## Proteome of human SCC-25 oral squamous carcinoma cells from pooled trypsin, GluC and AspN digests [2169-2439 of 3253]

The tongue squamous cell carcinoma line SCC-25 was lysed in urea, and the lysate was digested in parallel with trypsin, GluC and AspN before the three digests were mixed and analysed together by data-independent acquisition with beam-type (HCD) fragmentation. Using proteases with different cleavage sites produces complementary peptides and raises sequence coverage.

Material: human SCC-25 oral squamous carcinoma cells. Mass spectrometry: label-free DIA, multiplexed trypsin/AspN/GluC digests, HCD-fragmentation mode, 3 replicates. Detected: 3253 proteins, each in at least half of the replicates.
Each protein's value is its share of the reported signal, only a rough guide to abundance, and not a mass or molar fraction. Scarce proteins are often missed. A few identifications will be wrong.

- FNDC3B, Fibronectin type III domain-containing protein 3B: 29 ppm
- SDF2, Stromal cell-derived factor 2: 29 ppm
- HMGN4, High mobility group nucleosome-binding domain-containing protein 4: 29 ppm
- LACTB, Serine beta-lactamase-like protein LACTB, mitochondrial: 29 ppm
- NAA50, N-alpha-acetyltransferase 50: 29 ppm
- TOP2B, DNA topoisomerase 2-beta: 29 ppm
- BAK1, Bcl-2 homologous antagonist/killer: 29 ppm
- NOC4L, Nucleolar complex protein 4 homolog: 29 ppm
- EIF5B, Eukaryotic translation initiation factor 5B: 29 ppm
- HMGB2, High mobility group protein B2: 29 ppm
- PAFAH1B1, Platelet-activating factor acetylhydrolase IB subunit beta: 29 ppm
- HTRA2, Serine protease HTRA2, mitochondrial: 29 ppm
- AP1M1, AP-1 complex subunit mu-1: 29 ppm
- RETSAT, All-trans-retinol 13,14-reductase: 29 ppm
- UHRF1, E3 ubiquitin-protein ligase UHRF1: 29 ppm
- KCTD12, BTB/POZ domain-containing protein KCTD12: 29 ppm
- YARS1, Tyrosine--tRNA ligase, cytoplasmic: 29 ppm
- PYM1, Partner of Y14 and mago: 29 ppm
- SMARCD1, SWI/SNF-related matrix-associated actin-dependent regulator of chromatin subfamily D member 1: 29 ppm
- RBM7, RNA-binding protein 7: 29 ppm
- ABHD11, sn-1-specific diacylglycerol lipase ABHD11: 29 ppm
- LNPK, Endoplasmic reticulum junction formation protein lunapark: 29 ppm
- MRFAP1, MORF4 family-associated protein 1: 29 ppm
- EHD4, EH domain-containing protein 4: 29 ppm
- LEO1, RNA polymerase-associated protein LEO1: 29 ppm
- KRI1, Protein KRI1 homolog: 28 ppm
- LACTB2, Endoribonuclease LACTB2: 28 ppm
- HEXA, Beta-hexosaminidase subunit alpha: 28 ppm
- FADD, FAS-associated death domain protein: 28 ppm
- MCTS1, Malignant T-cell-amplified sequence 1: 28 ppm
- SURF1, Surfeit locus protein 1: 28 ppm
- GSTZ1, Maleylacetoacetate isomerase: 28 ppm
- PDCD6IP, Programmed cell death 6-interacting protein: 28 ppm
- PRORP, Mitochondrial ribonuclease P catalytic subunit: 28 ppm
- ZC3H4, Zinc finger CCCH domain-containing protein 4: 28 ppm
- PSMD5, 26S proteasome non-ATPase regulatory subunit 5: 28 ppm
- CMC2, COX assembly mitochondrial protein 2 homolog: 28 ppm
- CARHSP1, Calcium-regulated heat-stable protein 1: 28 ppm
- MRPS33, Small ribosomal subunit protein mS33: 28 ppm
- UBXN1, UBX domain-containing protein 1: 28 ppm
- YTHDF2, YTH domain-containing family protein 2: 28 ppm
- DCAF13, DDB1- and CUL4-associated factor 13: 28 ppm
- PDS5A, Sister chromatid cohesion protein PDS5 homolog A: 28 ppm
- NAA15, N-alpha-acetyltransferase 15, NatA auxiliary subunit: 28 ppm
- KRT6C, Keratin, type II cytoskeletal 6C: 28 ppm
- GNA11, Guanine nucleotide-binding protein subunit alpha-11: 28 ppm
- NDUFS6, NADH dehydrogenase [ubiquinone] iron-sulfur protein 6, mitochondrial: 28 ppm
- NOP14, Nucleolar protein 14: 28 ppm
- IDH3G, Isocitrate dehydrogenase [NAD] subunit gamma, mitochondrial: 28 ppm
- SDF2L1, Stromal cell-derived factor 2-like protein 1: 28 ppm
- NDUFA10, NADH dehydrogenase [ubiquinone] 1 alpha subcomplex subunit 10, mitochondrial: 28 ppm
- LRWD1, Leucine-rich repeat and WD repeat-containing protein 1: 28 ppm
- LTA4H, Leukotriene A-4 hydrolase: 28 ppm
- AGTRAP, Type-1 angiotensin II receptor-associated protein: 28 ppm
- DIMT1, Dimethyladenosine transferase: 28 ppm
- PRRC1, Protein PRRC1: 28 ppm
- COPS4, COP9 signalosome complex subunit 4: 28 ppm
- TMEM179B, Transmembrane protein 179B: 27 ppm
- RBMS1, RNA-binding motif, single-stranded-interacting protein 1: 27 ppm
- TMEM87A, Transmembrane protein 87A: 27 ppm
- EXOSC7, Exosome complex component RRP42: 27 ppm
- MCAT, Malonyl-CoA-acyl carrier protein transacylase, mitochondrial: 27 ppm
- RP2, Protein XRP2: 27 ppm
- MRPL14, Large ribosomal subunit protein uL14m: 27 ppm
- ITM2B, Integral membrane protein 2B: 27 ppm
- PYGB, Glycogen phosphorylase, brain form: 27 ppm
- OGFR, Opioid growth factor receptor: 27 ppm
- GIGYF2, GRB10-interacting GYF protein 2: 27 ppm
- SCAF4, SR-related and CTD-associated factor 4: 27 ppm
- SEPTIN10, Septin-10: 27 ppm
- H2BC18, Histone H2B type 2-F: 27 ppm
- EPCAM, Epithelial cell adhesion molecule: 27 ppm
- OXA1L, Mitochondrial inner membrane protein OXA1L: 27 ppm
- KIF2A, Kinesin-like protein KIF2A: 27 ppm
- KIAA2013, Uncharacterized protein KIAA2013: 27 ppm
- MSH6, DNA mismatch repair protein Msh6: 27 ppm
- ALDH1A3, Retinaldehyde dehydrogenase 3: 27 ppm
- POLR2F, DNA-directed RNA polymerases I, II, and III subunit RPABC2: 27 ppm
- RBM26, RNA-binding protein 26: 26 ppm
- ALDH9A1, 4-trimethylaminobutyraldehyde dehydrogenase: 26 ppm
- SMPD4, Sphingomyelin phosphodiesterase 4: 26 ppm
- TES, Testin: 26 ppm
- PPP1R10, Serine/threonine-protein phosphatase 1 regulatory subunit 10: 26 ppm
- DHX33, ATP-dependent RNA helicase DHX33: 26 ppm
- MBD3, Methyl-CpG-binding domain protein 3: 26 ppm
- NUP214, Nuclear pore complex protein Nup214: 26 ppm
- AARS1, Alanine--tRNA ligase, cytoplasmic: 26 ppm
- PKN2, Serine/threonine-protein kinase N2: 26 ppm
- PDCD2L, Programmed cell death protein 2-like: 26 ppm
- ATL2, Atlastin-2: 26 ppm
- LAS1L, Ribosomal biogenesis protein LAS1L: 26 ppm
- PDCD4, Programmed cell death protein 4: 26 ppm
- SLC38A1, Sodium-coupled neutral amino acid symporter 1: 26 ppm
- TPRKB, EKC/KEOPS complex subunit TPRKB: 26 ppm
- TWF1, Twinfilin-1: 26 ppm
- ACADS, Short-chain specific acyl-CoA dehydrogenase, mitochondrial: 26 ppm
- KRAS, GTPase KRas: 26 ppm
- SRP19, Signal recognition particle 19 kDa protein: 26 ppm
- XPNPEP3, Xaa-Pro aminopeptidase 3: 26 ppm
- YTHDF3, YTH domain-containing family protein 3: 26 ppm
- PDPR, Pyruvate dehydrogenase phosphatase regulatory subunit, mitochondrial: 26 ppm
- RBBP5, Retinoblastoma-binding protein 5: 26 ppm
- RTN4IP1, NAD(P)H oxidoreductase RTN4IP1, mitochondrial: 26 ppm
- TBL2, Transducin beta-like protein 2: 26 ppm
- NHERF2, Na(+)/H(+) exchange regulatory cofactor NHE-RF2: 26 ppm
- GATC, Glutamyl-tRNA(Gln) amidotransferase subunit C, mitochondrial: 26 ppm
- CAD, Multifunctional protein CAD: 26 ppm
- CMBL, Carboxymethylenebutenolidase homolog: 26 ppm
- ROMO1, Reactive oxygen species modulator 1: 26 ppm
- COPS2, COP9 signalosome complex subunit 2: 26 ppm
- TRMT5, tRNA (guanine(37)-N(1))-methyltransferase: 25 ppm
- CTR9, RNA polymerase-associated protein CTR9 homolog: 25 ppm
- AP1G1, AP-1 complex subunit gamma-1: 25 ppm
- APLP2, Amyloid beta precursor like protein 2: 25 ppm
- RIOX2, Ribosomal oxygenase 2: 25 ppm
- SERPINE2, Glia-derived nexin: 25 ppm
- ME2, NAD-dependent malic enzyme, mitochondrial: 25 ppm
- PPFIA1, Liprin-alpha-1: 25 ppm
- TUBB3, Tubulin beta-3 chain: 25 ppm
- SDC4, Syndecan-4: 25 ppm
- HARS2, Histidine--tRNA ligase, mitochondrial: 25 ppm
- GLYR1, Cytokine-like nuclear factor N-PAC: 25 ppm
- ERGIC1, Endoplasmic reticulum-Golgi intermediate compartment protein 1: 25 ppm
- EI24, Etoposide-induced protein 2.4 homolog: 25 ppm
- DNAJC10, DnaJ homolog subfamily C member 10: 25 ppm
- DDX52, Probable ATP-dependent RNA helicase DDX52: 25 ppm
- PPP1R8, Nuclear inhibitor of protein phosphatase 1: 25 ppm
- TMA16, Translation machinery-associated protein 16: 25 ppm
- ZNF638, Zinc finger protein 638: 25 ppm
- MRPS18C, Small ribosomal subunit protein bS18m: 25 ppm
- TSPYL1, Testis-specific Y-encoded-like protein 1: 25 ppm
- NOL7, U3 small nucleolar RNA-associated protein NOL7: 25 ppm
- CRELD2, Protein disulfide isomerase CRELD2: 25 ppm
- APOBEC3C, DNA dC->dU-editing enzyme APOBEC-3C: 25 ppm
- INTS3, Integrator complex subunit 3: 24 ppm
- PTPA, Serine/threonine-protein phosphatase 2A activator: 24 ppm
- NDUFAF3, NADH dehydrogenase [ubiquinone] 1 alpha subcomplex assembly factor 3: 24 ppm
- AKAP8L, A-kinase anchor protein 8-like: 24 ppm
- ZDHHC5, Palmitoyltransferase ZDHHC5: 24 ppm
- CD58, Lymphocyte function-associated antigen 3: 24 ppm
- CNN2, Calponin-2: 24 ppm
- NFYC, Nuclear transcription factor Y subunit gamma: 24 ppm
- NUP188, Nucleoporin NUP188: 24 ppm
- UQCC2, Ubiquinol-cytochrome c reductase complex assembly factor 2: 24 ppm
- TIMM8B, Mitochondrial import inner membrane translocase subunit Tim8 B: 24 ppm
- MT-ATP8, ATP synthase F(0) complex subunit 8: 24 ppm
- FAM91A1, Protein FAM91A1: 24 ppm
- EARS2, Nondiscriminating glutamyl-tRNA synthetase EARS2, mitochondrial: 24 ppm
- PNO1, RNA-binding protein PNO1: 24 ppm
- ODR4, Protein odr-4 homolog: 24 ppm
- SGTA, Small glutamine-rich tetratricopeptide repeat-containing protein alpha: 24 ppm
- TARS2, Threonine--tRNA ligase, mitochondrial: 24 ppm
- CTSZ, Cathepsin Z: 24 ppm
- ADISSP, Adipose-secreted signaling protein: 24 ppm
- NELFB, Negative elongation factor B: 24 ppm
- CHCHD1, Small ribosomal subunit protein mS37: 24 ppm
- SRPK1, SRSF protein kinase 1: 24 ppm
- ACAT2, Acetyl-CoA acetyltransferase, cytosolic: 24 ppm
- STAG2, Cohesin subunit SA-2: 24 ppm
- DHRS2, Dehydrogenase/reductase SDR family member 2, mitochondrial: 24 ppm
- ALDH16A1, Aldehyde dehydrogenase family 16 member A1: 24 ppm
- THOC6, THO complex subunit 6: 24 ppm
- TUBG1, Tubulin gamma-1 chain: 24 ppm
- SMTN, Smoothelin: 24 ppm
- FKBP11, Peptidyl-prolyl cis-trans isomerase FKBP11: 24 ppm
- PHIP, PH-interacting protein: 24 ppm
- ASH2L, Set1/Ash2 histone methyltransferase complex subunit ASH2: 24 ppm
- DIDO1, Death-inducer obliterator 1: 24 ppm
- ACOT8, Acyl-coenzyme A thioesterase 8: 24 ppm
- ERAL1, GTPase Era, mitochondrial: 24 ppm
- CCDC137, Coiled-coil domain-containing protein 137: 23 ppm
- GTF2F1, General transcription factor IIF subunit 1: 23 ppm
- NPEPPS, Puromycin-sensitive aminopeptidase: 23 ppm
- XAB2, Pre-mRNA-splicing factor SYF1: 23 ppm
- TRMT6, tRNA (adenine(58)-N(1))-methyltransferase non-catalytic subunit TRM6: 23 ppm
- OSTF1, Osteoclast-stimulating factor 1: 23 ppm
- KIF5B, Kinesin-1 heavy chain: 23 ppm
- WDR33, pre-mRNA 3' end processing protein WDR33: 23 ppm
- PITPNB, Phosphatidylinositol transfer protein beta isoform: 23 ppm
- MYO1D, Unconventional myosin-Id: 23 ppm
- MET, Hepatocyte growth factor receptor: 23 ppm
- USP11, Ubiquitin carboxyl-terminal hydrolase 11: 23 ppm
- NKRF, NF-kappa-B-repressing factor: 23 ppm
- TRIR, Telomerase RNA component interacting RNase: 23 ppm
- SLC30A1, Proton-coupled zinc antiporter SLC30A1: 23 ppm
- INTS13, Integrator complex subunit 13: 23 ppm
- LMF2, Lipase maturation factor 2: 23 ppm
- PICALM, Phosphatidylinositol-binding clathrin assembly protein: 23 ppm
- DNAJC13, DnaJ homolog subfamily C member 13: 23 ppm
- EPHX1, Epoxide hydrolase 1: 23 ppm
- ANK2, Ankyrin-2: 23 ppm
- MSH2, DNA mismatch repair protein Msh2: 23 ppm
- UBXN7, UBX domain-containing protein 7: 23 ppm
- LPCAT2, Lysophosphatidylcholine acyltransferase 2: 23 ppm
- ATP6V1F, V-type proton ATPase subunit F: 23 ppm
- PBXIP1, Pre-B-cell leukemia transcription factor-interacting protein 1: 23 ppm
- CRKL, Crk-like protein: 23 ppm
- HUWE1, E3 ubiquitin-protein ligase HUWE1: 23 ppm
- SEPTIN14, Septin-14: 23 ppm
- YIF1A, Protein YIF1A: 23 ppm
- SLC39A7, Zinc transporter SLC39A7: 23 ppm
- BAG5, BAG family molecular chaperone regulator 5: 23 ppm
- MGME1, Mitochondrial genome maintenance exonuclease 1: 23 ppm
- LYN, Tyrosine-protein kinase Lyn: 23 ppm
- RAB31, Ras-related protein Rab-31: 22 ppm
- BICD2, Protein bicaudal D homolog 2: 22 ppm
- NDUFB8, NADH dehydrogenase [ubiquinone] 1 beta subcomplex subunit 8, mitochondrial: 22 ppm
- AQR, RNA helicase aquarius: 22 ppm
- PISD, Phosphatidylserine decarboxylase proenzyme, mitochondrial: 22 ppm
- ADSS2, Adenylosuccinate synthetase isozyme 2: 22 ppm
- TP53RK, EKC/KEOPS complex subunit TP53RK: 22 ppm
- SCAF11, Protein SCAF11: 22 ppm
- POLR2G, DNA-directed RNA polymerase II subunit RPB7: 22 ppm
- STAM, Signal transducing adapter molecule 1: 22 ppm
- DDX60, Probable ATP-dependent RNA helicase DDX60: 22 ppm
- AKR1C1, Aldo-keto reductase family 1 member C1: 22 ppm
- CDK5RAP1, Mitochondrial tRNA methylthiotransferase CDK5RAP1: 22 ppm
- UCK2, Uridine-cytidine kinase 2: 22 ppm
- MRPL34, Large ribosomal subunit protein bL34m: 22 ppm
- TTYH3, Protein tweety homolog 3: 22 ppm
- USP14, Ubiquitin carboxyl-terminal hydrolase 14: 22 ppm
- NCBP3, Nuclear cap-binding protein subunit 3: 22 ppm
- CRNKL1, Crooked neck-like protein 1: 22 ppm
- PDP1, [Pyruvate dehydrogenase [acetyl-transferring]]-phosphatase 1, mitochondrial: 22 ppm
- PLCB3, 1-phosphatidylinositol 4,5-bisphosphate phosphodiesterase beta-3: 22 ppm
- MRPL10, Large ribosomal subunit protein uL10m: 22 ppm
- CDKAL1, Threonylcarbamoyladenosine tRNA methylthiotransferase: 22 ppm
- MTAP, S-methyl-5'-thioadenosine phosphorylase: 22 ppm
- TXNRD2, Thioredoxin reductase 2, mitochondrial: 22 ppm
- STUB1, E3 ubiquitin-protein ligase CHIP: 22 ppm
- OSBP, Oxysterol-binding protein 1: 22 ppm
- OS9, Protein OS-9: 22 ppm
- NDUFAF4, NADH dehydrogenase [ubiquinone] 1 alpha subcomplex assembly factor 4: 22 ppm
- CWC15, Spliceosome-associated protein CWC15 homolog: 22 ppm
- STMN2, Stathmin-2: 22 ppm
- KRT3, Keratin, type II cytoskeletal 3: 22 ppm
- SPOUT1, 28S rRNA (uridine-N(3))-methyltransferase: 22 ppm
- MPV17, Mitochondrial inner membrane protein Mpv17: 22 ppm
- MMTAG2, Multiple myeloma tumor-associated protein 2: 22 ppm
- ATP5MK, ATP synthase F(0) complex subunit k, mitochondrial: 22 ppm
- METTL3, N(6)-adenosine-methyltransferase catalytic subunit METTL3: 21 ppm
- POLR1A, DNA-directed RNA polymerase I subunit RPA1: 21 ppm
- DBR1, Lariat debranching enzyme: 21 ppm
- FNBP4, Formin-binding protein 4: 21 ppm
- GPRC5A, Retinoic acid-induced protein 3: 21 ppm
- SEC23IP, SEC23-interacting protein: 21 ppm
- MYO18A, Unconventional myosin-XVIIIa: 21 ppm
- BAZ1B, Tyrosine-protein kinase BAZ1B: 21 ppm
- PPP3CA, Protein phosphatase 3 catalytic subunit alpha: 21 ppm
- PUM1, Pumilio homolog 1: 21 ppm
- SFRP1, Secreted frizzled-related protein 1: 21 ppm
- ENDOD1, Endonuclease domain-containing 1 protein: 21 ppm
- ABT1, Activator of basal transcription 1: 21 ppm
- CDKN2AIP, CDKN2A-interacting protein: 21 ppm
- SMAP, Small acidic protein: 21 ppm
- LSM12, Protein LSM12: 21 ppm
- PSMB8, Proteasome subunit beta type-8: 21 ppm
- NDUFC2, NADH dehydrogenase [ubiquinone] 1 subunit C2: 21 ppm
- DNAJC2, DnaJ homolog subfamily C member 2: 21 ppm
- FLAD1, FAD synthase: 21 ppm
- UAP1, UDP-N-acetylhexosamine pyrophosphorylase: 21 ppm
- GOT1, Aspartate aminotransferase, cytoplasmic: 21 ppm
- NIT2, Omega-amidase NIT2: 21 ppm
- NIBAN2, Protein Niban 2: 21 ppm
- CCDC12, Coiled-coil domain-containing protein 12: 21 ppm
- PPIL1, Peptidyl-prolyl cis-trans isomerase-like 1: 21 ppm
- GATB, Glutamyl-tRNA(Gln) amidotransferase subunit B, mitochondrial: 21 ppm
- NT5DC1, 5'-nucleotidase domain-containing protein 1: 21 ppm
- NSUN5, 28S rRNA (cytosine-C(5))-methyltransferase: 21 ppm
- NDUFS4, NADH dehydrogenase [ubiquinone] iron-sulfur protein 4, mitochondrial: 21 ppm
- PCNP, PEST proteolytic signal-containing nuclear protein: 21 ppm